CTHT_0057470 – Putative polyadenylation factor, Chaetomium thermophilum [G0SCJ6]

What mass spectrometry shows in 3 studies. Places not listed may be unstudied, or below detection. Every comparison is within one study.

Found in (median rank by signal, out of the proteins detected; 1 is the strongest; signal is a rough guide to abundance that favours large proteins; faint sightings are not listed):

- mycelium | #1600 of 3700 (1 study)
- cultured cells | #2300 of 5000 (1 study)

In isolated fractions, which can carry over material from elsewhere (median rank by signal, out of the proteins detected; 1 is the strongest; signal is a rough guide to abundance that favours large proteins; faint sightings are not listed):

- cultured cells, high-molecular-weight SEC fractions | #870 of 3000 (1 study)